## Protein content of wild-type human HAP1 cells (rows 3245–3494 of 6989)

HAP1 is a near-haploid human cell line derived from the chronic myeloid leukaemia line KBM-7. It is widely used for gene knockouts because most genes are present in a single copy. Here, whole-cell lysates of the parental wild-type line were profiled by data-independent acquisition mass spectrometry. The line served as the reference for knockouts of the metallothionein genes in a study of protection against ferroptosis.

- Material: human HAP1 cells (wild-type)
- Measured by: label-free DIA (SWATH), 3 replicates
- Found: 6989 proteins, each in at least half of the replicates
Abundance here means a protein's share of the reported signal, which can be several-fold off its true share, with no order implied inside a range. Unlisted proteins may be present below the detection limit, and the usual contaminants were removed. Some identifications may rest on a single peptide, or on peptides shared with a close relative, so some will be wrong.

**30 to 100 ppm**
gene_name	accession
AAMDC	Q9H7C9
ABHD12	Q8N2K0
ABR	Q12979
ACY1	Q03154
AKAP8L	Q9ULX6
AP1S1	P61966
APOE	P02649
ASCC3	Q8N3C0
AUH	Q13825
BABAM1	Q9NWV8
BOD1L1	Q8NFC6
BPTF	Q12830
BROX	Q5VW32
BRPF3	Q9ULD4
C5orf22	Q49AR2
CAAP1	Q9H8G2
CAP2	P40123
CAVIN1	Q6NZI2
CCDC134	Q9H6E4
CCNH	P51946
CDC45	O75419
CDCA8	Q53HL2
CDS2	O95674
CELSR2	Q9HCU4
CEP55	Q53EZ4
CEP85	Q6P2H3
CFAP298	P57076
CHAMP1	Q96JM3
CHDH	Q8NE62
CHMP7	Q8WUX9
CHP1	Q99653
CHURC1	Q8WUH1
CLUAP1	Q96AJ1
COMMD3	Q9UBI1
COMMD9	Q9P000
COPG2	Q9UBF2
COX15	Q7KZN9
COX5A	P20674
CRYZL1	O95825
CSNK1G2	P78368
CTDP1	Q9Y5B0
CUX1	P39880
DBNL	Q9UJU6
DCLK1	O15075
DCTD	P32321
DDIT4	Q9NX09
DHX57	Q6P158
DNAJC19	Q96DA6
DOLPP1	Q86YN1
DPCD	Q9BVM2
DPH2	Q9BQC3
DPP9	Q86TI2
DPY30	Q9C005
DYNC2H1	Q8NCM8
DYNLT1	P63172
EGLN1	Q9GZT9
ELF2	Q15723
ENOSF1	Q7L5Y1
ERAL1	O75616
ERCC2	P18074
EXOC1	Q9NV70
EXOC5	O00471
EXOC6	Q8TAG9
FAM118B	Q9BPY3
FERMT1	Q9BQL6
FOCAD	Q5VW36
FOXK2	Q01167
FXN	Q16595
GAMT	Q14353
GATB	O75879
GBA1	P04062
GDAP2	Q9NXN4
GET4	Q7L5D6
GGA1	Q9UJY5
GLUL	P15104
GNL3L	Q9NVN8
GOLGB1	Q14789
GRB10	Q13322
GTF2A2	P52657
GUK1	Q16774
HERC4	Q5GLZ8
HIP1	O00291
HMOX1	P09601
INTS13	Q9NVM9
INTS7	Q9NVH2
ITSN1	Q15811
IVNS1ABP	Q9Y6Y0
KAT7	O95251
KDM5B	Q9UGL1
KDM5C	P41229
KIF14	Q15058
KIF3A	Q9Y496
KMT2A	Q03164
KMT2D	O14686
LASP1	Q14847
LIMCH1	Q9UPQ0
LONP2	Q86WA8
LRRC1	Q9BTT6
LRRC42	Q9Y546
LRSAM1	Q6UWE0
LRWD1	Q9UFC0
LUZP1	Q86V48
LXN	Q9BS40
LY75	O60449
MACROD1	Q9BQ69
MCAT	Q8IVS2
MED1	Q15648
MED24	O75448
METTL3	Q86U44
MGAT2	Q10469
MGME1	Q9BQP7
MIA3	Q5JRA6
MICALL1	Q8N3F8
MIOS	Q9NXC5
MPI	P34949
MPP1	Q00013
MRM1	Q6IN84
MSTO1	Q9BUK6
MT-ATP8	P03928
MTMR1	Q13613
MTMR3	Q13615
MTRR	Q9UBK8
MYO6	Q9UM54
NABP1	Q96AH0
NAPG	Q99747
NCAPG2	Q86XI2
NCBP2AS2	Q69YL0
NCK2	O43639
NCOA5	Q9HCD5
NDC1	Q9BTX1
NDUFB8	O95169
NEK7	Q8TDX7
NEMP1	O14524
NF1	P21359
NFATC2IP	Q8NCF5
NGLY1	Q96IV0
NIPBL	Q6KC79
NKAP	Q8N5F7
NOM1	Q5C9Z4
NUMB	P49757
OCIAD2	Q56VL3
OPA3	Q9H6K4
PACSIN3	Q9UKS6
PAK1	Q13153
PAK4	O96013
PAXX	Q9BUH6
PDE6D	O43924
PHIP	Q8WWQ0
PI4K2A	Q9BTU6
PIGK	Q92643
PIGS	Q96S52
PKN1	Q16512
PNPO	Q9NVS9
POLD3	Q15054
POLR2L	P62875
POM121C	A8CG34
PPCS	Q9HAB8
PPFIA1	Q13136
PPM1B	O75688
PPM1F	P49593
PPP1R9B	Q96SB3
PRKAA1	Q13131
PRKACB	P22694
PRSS12	P56730
PSMD10	O75832
PSMG3	Q9BT73
PTDSS1	P48651
PTPRF	P10586
PXK	Q7Z7A4
RAB15	P59190
RAB31	Q13636
RAB3GAP1	Q15042
RABGGTA	Q92696
RANBP6	O60518
RARS2	Q5T160
RASSF3	Q86WH2
RBM19	Q9Y4C8
RBM6	P78332
RBPJ	Q06330
RCOR2	Q8IZ40
REEP6	Q96HR9
REXO4	Q9GZR2
RIMOC1	A6NDU8
RIPOR1	Q6ZS17
RNF25	Q96BH1
RNF5	Q99942
RNGTT	O60942
ROCK1	Q13464
RPL29	P47914
S100A6	P06703
SCAF4	O95104
SCLY	Q96I15
SCPEP1	Q9HB40
SEC24D	O94855
SETD2	Q9BYW2
SETX	Q7Z333
SGTB	Q96EQ0
SHOC2	Q9UQ13
SKIC2	Q15477
SLC19A1	P41440
SMARCE1	Q969G3
SMG1	Q96Q15
SMG7	Q92540
SNAPIN	O95295
SNX9	Q9Y5X1
SPRYD4	Q8WW59
SREK1	Q8WXA9
SRP9	P49458
STAG1	Q8WVM7
STAU2	Q9NUL3
STK4	Q13043
STMN1	P16949
STRN4	Q9NRL3
STXBP2	Q15833
SURF1	Q15526
TAF9	Q16594
TCF25	Q9BQ70
TDP2	O95551
TERF2IP	Q9NYB0
TES	Q9UGI8
TFAP2D	Q7Z6R9
THG1L	Q9NWX6
TMCC3	Q9ULS5
TMEM128	Q5BJH2
TMEM147	Q9BVK8
TMEM192	Q8IY95
TMEM214	Q6NUQ4
TP53BP2	Q13625
TRABD	Q9H4I3
TRAPPC2L	Q9UL33
TRMT11	Q7Z4G4
TRMT61A	Q96FX7
TRNT1	Q96Q11
TRRAP	Q9Y4A5
UBXN4	Q92575
URB2	Q14146
USP13	Q92995
USP9Y	O00507
VASP	P50552
VIPAS39	Q9H9C1
VPS33B	Q9H267
WDR11	Q9BZH6
WDR41	Q9HAD4
WDR44	Q5JSH3
WDR46	O15213
WDR74	Q6RFH5
WIZ	O95785
YRDC	Q86U90
ZWILCH	Q9H900
ZYX	Q15942